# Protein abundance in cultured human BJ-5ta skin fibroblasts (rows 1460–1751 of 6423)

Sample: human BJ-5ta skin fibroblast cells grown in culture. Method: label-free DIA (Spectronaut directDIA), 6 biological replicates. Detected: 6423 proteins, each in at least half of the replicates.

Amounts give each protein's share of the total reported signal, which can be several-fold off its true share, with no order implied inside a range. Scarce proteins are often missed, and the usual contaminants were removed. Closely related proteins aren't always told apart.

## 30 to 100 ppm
Costars family protein ABRACL (ABRACL); 3-ketoacyl-CoA thiolase, peroxisomal (ACAA1); Complex I assembly factor ACAD9, mitochondrial (ACAD9); Medium-chain specific acyl-CoA dehydrogenase, mitochondrial (ACADM); Acetyl-CoA acetyltransferase, cytosolic (ACAT2); Adhesion G protein-coupled receptor E5 (ADGRE5); Adipogenesis regulatory factor (ADIRF); Adenosylhomocysteinase 3 (AHCYL2); Apoptosis-inducing factor 1, mitochondrial (AIFM1); Aminoacyl tRNA synthase complex-interacting multifunctional protein 2 (AIMP2); GTP:AMP phosphotransferase AK3, mitochondrial (AK3); Aldehyde dehydrogenase family 16 member A1 (ALDH16A1); Rabankyrin-5 (ANKFY1); ADP-ribosylation factor GTPase-activating protein 1 (ARFGAP1); ADP-ribosylation factor GTPase-activating protein 3 (ARFGAP3); PRA1 family protein 3 (ARL6IP5); Ubiquitin-like-conjugating enzyme ATG3 (ATG3); ATP synthase F(0) complex subunit e, mitochondrial (ATP5ME); ATP synthase peripheral stalk subunit b, mitochondrial (ATP5PB); ATP synthase peripheral stalk subunit F6, mitochondrial (ATP5PF).
V-type proton ATPase subunit E 1 (ATP6V1E1); BAR/IMD domain-containing adapter protein 2 (BAIAP2); BRCA2 and CDKN1A-interacting protein (BCCIP); Protein bicaudal D homolog 2 (BICD2); Ribosome biogenesis protein BRX1 homolog (BRIX1); Protein BRICK1 (BRK1); UPF0696 protein C11orf68 (C11orf68); Complement component 1 Q subcomponent-binding protein, mitochondrial (C1QBP); Coiled-coil domain-containing protein 124 (CCDC124); PAT complex subunit CCDC47 (CCDC47); CDK5 regulatory subunit-associated protein 3 (CDK5RAP3); CUGBP Elav-like family member 1 (CELF1); MICOS complex subunit MIC19 (CHCHD3); Calcium homeostasis endoplasmic reticulum protein (CHERP); Charged multivesicular body protein 4b (CHMP4B); Charged multivesicular body protein 5 (CHMP5); CCR4-NOT transcription complex subunit 3 (CNOT3); Carboxypeptidase D (CPD); Oxygen-dependent coproporphyrinogen-III oxidase, mitochondrial (CPOX); Cleavage and polyadenylation specificity factor subunit 7 (CPSF7).
Casein kinase II subunit beta (CSNK2B); Cleavage stimulation factor subunit 1 (CSTF1); Cullin-2 (CUL2); Deoxycytidylate deaminase (DCTD); Dynactin subunit 3 (DCTN3); Dynactin subunit 4 (DCTN4); ATP-dependent RNA helicase DDX39A (DDX39A); Density-regulated protein (DENR); DNA fragmentation factor subunit alpha (DFFA); Dihydrofolate reductase (DHFR); ATP-dependent DNA/RNA helicase DHX36 (DHX36); DnaJ homolog subfamily C member 8 (DNAJC8); Aspartyl aminopeptidase (DNPEP); Dipeptidyl peptidase 9 (DPP9); EF-hand domain-containing protein D1 (EFHD1); Elongation factor-like GTPase 1 (EFL1); Eukaryotic translation initiation factor 1A, Y-chromosomal (EIF1AY); Translation initiation factor eIF2B subunit gamma (EIF2B3); Translation initiation factor eIF2B subunit delta (EIF2B4); Eukaryotic initiation factor 4A-II (EIF4A2).
ER membrane protein complex subunit 1 (EMC1); Echinoderm microtubule-associated protein-like 2 (EML2); Beta-enolase (ENO3); ENSP00000265052.5; ENSP00000353094.7; ENSP00000358992.1; ENSP00000367721.2; ENSP00000377205.3; ENSP00000401452.1; ENSP00000421592.2; ENSP00000431641.1; ENSP00000477546.1; ENSP00000494137.1; Epoxide hydrolase 1 (EPHX1); Epsin-1 (EPN1); Epidermal growth factor receptor kinase substrate 8-like protein 2 (EPS8L2); ELKS/Rab6-interacting/CAST family member 1 (ERC1); Exocyst complex component 1 (EXOC1); Exocyst complex component 4 (EXOC4); Exocyst complex component 7 (EXOC7).
Exosome complex component 10 (EXOSC10); FAS-associated factor 2 (FAF2); Protein FAM50A (FAM50A); Fibulin-2 (FBLN2); Fibrillin-1 (FBN1); Filamin A-interacting protein 1-like (FILIP1L); Peptidyl-prolyl cis-trans isomerase FKBP11 (FKBP11); Peptidyl-prolyl cis-trans isomerase FKBP2 (FKBP2); Peptidyl-prolyl cis-trans isomerase FKBP8 (FKBP8); Flotillin-2 (FLOT2); Lysosomal alpha-glucosidase (GAA); UDP-glucose 4-epimerase (GALE); Polypeptide N-acetylgalactosaminyltransferase 2 (GALNT2); GTPase-activating protein and VPS9 domain-containing protein 1 (GAPVD1); Glutamate--cysteine ligase regulatory subunit (GCLM); Gem-associated protein 5 (GEMIN5); Elongation factor G, mitochondrial (GFM1); Gamma-glutamyl hydrolase (GGH); PDZ domain-containing protein GIPC1 (GIPC1); Beta-galactosidase (GLB1).
Mannose-1-phosphate guanylyltransferase catalytic subunit beta (GMPPB); Guanine nucleotide-binding protein G(o) subunit alpha (GNAO1); Guanine nucleotide-binding protein-like 1 (GNL1); Glucosamine-6-phosphate deaminase 1 (GNPDA1); Golgin subfamily A member 2 (GOLGA2); Golgi-associated PDZ and coiled-coil motif-containing protein (GOPC); Growth factor receptor-bound protein 2 (GRB2); Progranulin (GRN); GrpE protein homolog 1, mitochondrial (GRPEL1); Glutamate-rich WD repeat-containing protein 1 (GRWD1); Glutathione S-transferase Mu 2 (GSTM2); Histone H1.1 (H1-1); Histone H1.10 (H1-10); Histone H1.3 (H1-3); Histone H2A type 2-B (H2AC21); Histone H2A type 1-B/E (H2AC4/H2AC6/H2AC25); Histone acetyltransferase type B catalytic subunit (HAT1); Huntingtin-interacting protein 1 (HIP1); Heat shock factor-binding protein 1 (HSBP1); Heat shock-related 70 kDa protein 2 (HSPA2).
Isoamyl acetate-hydrolyzing esterase 1 homolog (IAH1); Isoleucine--tRNA ligase, mitochondrial (IARS2); Insulin-degrading enzyme (IDE); Kinesin-like protein KIF14 (KIF14); Kinesin-like protein KIF23 (KIF23); KIF-binding protein (KIFBP); Laminin subunit beta-2 (LAMB2); Ribosomal biogenesis protein LAS1L (LAS1L); LIM and calponin homology domains-containing protein 1 (LIMCH1); Lysyl oxidase homolog 2 (LOXL2); Leucine-rich repeat flightless-interacting protein 2 (LRRFIP2); U6 snRNA-associated Sm-like protein LSm4 (LSM4); Latexin (LXN); Protein mago nashi homolog 2 (MAGOHB); Alpha-mannosidase 2 (MAN2A1); Lysosomal alpha-mannosidase (MAN2B1); Dual specificity mitogen-activated protein kinase kinase 3 (MAP2K3); Membrane-bound acylglycerophosphatidylinositol O-acyltransferase MBOAT7 (MBOAT7); NADP-dependent malic enzyme (ME1); Methionine aminopeptidase 1 (METAP1).
Malectin (MLEC); Interstitial collagenase (MMP1); Matrix metalloproteinase-14 (MMP14); Protein MON2 homolog (MON2); Methylthioribose-1-phosphate isomerase (MRI1); mRNA turnover protein 4 homolog (MRTO4); Mitochondrial carrier homolog 2 (MTCH2); Protein LYRIC (MTDH); Matrix-remodeling-associated protein 5 (MXRA5); Unconventional myosin-Id (MYO1D); Unconventional myosin-Ie (MYO1E); Unconventional myosin-IXb (MYO9B); N-alpha-acetyltransferase 50 (NAA50); Gamma-soluble NSF attachment protein (NAPG); Condensin complex subunit 3 (NCAPG); Condensin complex subunit 2 (NCAPH); BOS complex subunit NCLN (NCLN); NADH dehydrogenase [ubiquinone] 1 alpha subcomplex subunit 9, mitochondrial (NDUFA9); NADH dehydrogenase [ubiquinone] 1 beta subcomplex subunit 10 (NDUFB10); Serine/threonine-protein kinase Nek9 (NEK9).
Na(+)/H(+) exchange regulatory cofactor NHE-RF2 (NHERF2); Nucleolar protein 6 (NOL6); Neuroplastin (NPTN); Nuclear ubiquitous casein and cyclin-dependent kinase substrate 1 (NUCKS1); NudC domain-containing protein 1 (NUDCD1); FMR1-interacting protein NUFIP2 (NUFIP2); Nuclear pore complex protein Nup107 (NUP107); Nuclear RNA export factor 1 (NXF1); OCIA domain-containing protein 1 (OCIAD1); Protein O-GlcNAcase (OGA); UDP-N-acetylglucosamine--peptide N-acetylglucosaminyltransferase 110 kDa subunit (OGT); Optineurin (OPTN); Oxysterol-binding protein 1 (OSBP); Oxysterol-binding protein-related protein 3 (OSBPL3); Osteoclast-stimulating factor 1 (OSTF1); Succinyl-CoA:3-ketoacid coenzyme A transferase 1, mitochondrial (OXCT1); Polyadenylate-binding protein-interacting protein 1 (PAIP1); Serine/threonine-protein kinase PAK 1 (PAK1); Protein PBDC1 (PBDC1); Lymphokine-activated killer T-cell-originated protein kinase (PBK).
Prenylcysteine oxidase 1 (PCYOX1); Programmed cell death protein 4 (PDCD4); Programmed cell death protein 6 (PDCD6); Platelet-derived growth factor receptor beta (PDGFRB); Sister chromatid cohesion protein PDS5 homolog A (PDS5A); Prefoldin subunit 6 (PFDN6); Membrane-associated progesterone receptor component 2 (PGRMC2); GDP-fucose protein O-fucosyltransferase 1 (POFUT1); DNA polymerase delta catalytic subunit (POLD1); NADPH--cytochrome P450 reductase (POR); POTE ankyrin domain family member F (POTEF); Serine/threonine-protein phosphatase 2A 56 kDa regulatory subunit delta isoform (PPP2R5D); Serine/threonine-protein phosphatase 5 (PPP5C); Serine/threonine-protein phosphatase 6 catalytic subunit (PPP6C); cAMP-dependent protein kinase catalytic subunit alpha (PRKACA); U4/U6 small nuclear ribonucleoprotein Prp31 (PRPF31); U4/U6 small nuclear ribonucleoprotein Prp4 (PRPF4); Ribose-phosphate pyrophosphokinase 1 (PRPS1); 26S proteasome non-ATPase regulatory subunit 9 (PSMD9); Proteasome inhibitor PI31 subunit (PSMF1).
Paraspeckle component 1 (PSPC1); Parathymosin (PTMS); Tyrosine-protein phosphatase non-receptor type 1 (PTPN1); Pumilio homolog 1 (PUM1); Transcriptional activator protein Pur-alpha (PURA); Transcriptional regulator protein Pur-beta (PURB); Periodic tryptophan protein 1 homolog (PWP1); PX domain-containing protein kinase-like protein (PXK); Pyrroline-5-carboxylate reductase 1, mitochondrial (PYCR1); Dihydropteridine reductase (QDPR); KH domain-containing RNA-binding protein QKI (QKI); Ras-related protein Rab-21 (RAB21); mRNA export factor RAE1 (RAE1); Ran-binding protein 3 (RANBP3); Ras GTPase-activating protein 1 (RASA1); Reticulocalbin-2 (RCN2); Transcription factor p65 (RELA); Oligoribonuclease, mitochondrial (REXO2); Rho-related GTP-binding protein RhoC (RHOC); Rho-related GTP-binding protein RhoG (RHOG).
Ras and Rab interactor 1 (RIN1); Rho-associated protein kinase 1 (ROCK1); Replication protein A 14 kDa subunit (RPA3); Large ribosomal subunit protein eL39 (RPL39); Small ribosomal subunit protein eS27 (RPS27); Ras-related protein R-Ras2 (RRAS2); Ribosome biogenesis regulatory protein homolog (RRS1); Sterile alpha motif domain-containing protein 9 (SAMD9); Small COPII coat GTPase SAR1A (SAR1A); SR-related and CTD-associated factor 4 (SCAF4); Secretory carrier-associated membrane protein 3 (SCAMP3); Protein scribble homolog (SCRIB); Syntenin-1 (SDCBP); Protein transport protein Sec61 subunit gamma (SEC61G); Splicing factor 3A subunit 2 (SF3A2); Sideroflexin-3 (SFXN3); Endophilin-B1 (SH3GLB1); SLAIN motif-containing protein 2 (SLAIN2); Mitochondrial 2-oxoglutarate/malate carrier protein (SLC25A11); Mitochondrial adenyl nucleotide antiporter SLC25A24 (SLC25A24).
SWI/SNF-related matrix-associated actin-dependent regulator of chromatin subfamily A member 5 (SMARCA5); Serine/threonine-protein kinase SMG1 (SMG1); Synaptosomal-associated protein 29 (SNAP29); Beta-2-syntrophin (SNTB2); SNW domain-containing protein 1 (SNW1); Superoxide dismutase [Mn], mitochondrial (SOD2); Signal recognition particle receptor subunit beta (SRPRB); Serine/arginine-rich splicing factor 10 (SRSF10); Stomatin (STOM); Succinate--CoA ligase [ADP-forming] subunit beta, mitochondrial (SUCLA2); Succinate--CoA ligase [GDP-forming] subunit beta, mitochondrial (SUCLG2); SUN domain-containing protein 2 (SUN2); Tax1-binding protein 3 (TAX1BP3); F-box-like/WD repeat-containing protein TBL1XR1 (TBL1XR1); Transducin beta-like protein 2 (TBL2); THUMP domain-containing protein 1 (THUMPD1); Mitochondrial import inner membrane translocase subunit TIM44 (TIMM44); TIP41-like protein (TIPRL); Transmembrane emp24 domain-containing protein 7 (TMED7); Transmembrane protein 263 (TMEM263).
TATA element modulatory factor (TMF1); Thioredoxin-related transmembrane protein 1 (TMX1); Tenascin (TNC); Mitochondrial import receptor subunit TOM22 homolog (TOMM22); Torsin-1A-interacting protein 1 (TOR1AIP1); Trophoblast glycoprotein (TPBG); Transformer-2 protein homolog alpha (TRA2A); E3 ubiquitin-protein ligase TRIM21 (TRIM21); Tumor susceptibility gene 101 protein (TSG101); Pre-rRNA-processing protein TSR1 homolog (TSR1); Tubulin gamma-1 chain (TUBG1); Gamma-tubulin complex component 2 (TUBGCP2); Thymidylate synthase (TYMS); U2 snRNP-associated SURP motif-containing protein (U2SURP); (E3-independent) E2 ubiquitin-conjugating enzyme (UBE2O); Ubiquitin-conjugating enzyme E2 variant 2 (UBE2V2); UBX domain-containing protein 1 (UBXN1); Ubiquitin carboxyl-terminal hydrolase isozyme L5 (UCHL5); Uridine 5'-monophosphate synthase (UMPS); Ubiquitin carboxyl-terminal hydrolase 15 (USP15).
Ubiquitin carboxyl-terminal hydrolase 47 (USP47); Non-selective voltage-gated ion channel VDAC3 (VDAC3); Vacuolar protein sorting-associated protein 52 homolog (VPS52); Actin-binding protein WASF2 (WASF2); WASH complex subunit 5 (WASHC5); WW domain-binding protein 11 (WBP11); Methylosome protein WDR77 (WDR77); Exportin-T (XPOT); 5'-3' exoribonuclease 1 (XRN1); Zinc finger CCCH domain-containing protein 15 (ZC3H15); Zinc finger RNA-binding protein (ZFR); BUB3-interacting and GLEBS motif-containing protein ZNF207 (ZNF207).